# PA2613 (Replication-associated recombination protein A) in Pseudomonas aeruginosa

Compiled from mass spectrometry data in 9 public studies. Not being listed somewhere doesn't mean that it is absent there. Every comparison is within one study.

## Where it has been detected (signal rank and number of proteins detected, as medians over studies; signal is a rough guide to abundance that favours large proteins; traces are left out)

- cultured cells (Pseudomonas aeruginosa with Pseudomonas phage WCHPA-P1) — #900 of 3400 (1 study)
- cultured cells — #1300 of 3300 (7 studies, 690 to 2100)
- cultured cells (Pseudomonas aeruginosa with Pseudomonas phage phiKZ) — #1400 of 3000 (2 studies, 1100 to 1600)